**Schizosaccharomyces pombe rpb8, DNA-directed RNA polymerases I, II, and III subunit RPABC3**

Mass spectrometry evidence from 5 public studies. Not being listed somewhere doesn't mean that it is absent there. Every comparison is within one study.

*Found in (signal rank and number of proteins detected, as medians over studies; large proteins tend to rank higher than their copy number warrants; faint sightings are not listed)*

• cultured cells: rank 1100 of 2400 (2 studies, 820 to 1400)

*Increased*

• culture medium of Schizosaccharomyces pombe cells grown in defined synthetic medium for 12 h | phosphate starvation for 12 h vs phosphate-replete medium | 3.9-fold (n=3)

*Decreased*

• fission yeast p41-nmt1:slp1 cells grown in EMM | thiamine (4 h, slp1 repression) vs 0 h | 1.7-fold (n=4)
• fission yeast p41-nmt1:slp1 cells grown in EMM | thiamine (5 h, slp1 repression) vs 0 h | 2-fold (n=4)
• fission yeast p41-nmt1:slp1 cells grown in EMM | thiamine (6 h, slp1 repression) vs 0 h | 2.2-fold (n=4)
• Schizosaccharomyces pombe whole-cell lysates | phosphate-free medium for 4 h vs before starvation | 1.4-fold
• Schizosaccharomyces pombe whole-cell lysates | phosphate-free medium for 8 h vs before starvation | 1.6-fold
• Schizosaccharomyces pombe whole-cell lysates | phosphate-free medium for 12 h vs before starvation | 1.6-fold
• Schizosaccharomyces pombe whole-cell lysates | phosphate-free medium for 24 h vs before starvation | 1.7-fold

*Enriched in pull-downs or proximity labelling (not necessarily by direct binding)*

• anti-GFP pull-downs of MNase-solubilized chromatin from fission yeast cells | GFP-CENP-A (Cnp1) pull-down vs untagged control | 9.5-fold (n=4)
• anti-GFP pull-downs from fission yeast cells | Hap2-GFP pull-down vs untagged control | 3.5-fold (n=3)
• anti-HA pull-downs from fission yeast cells | Ino80-3HA pull-down vs untagged control | quantified only in Ino80-HA bait (n=3)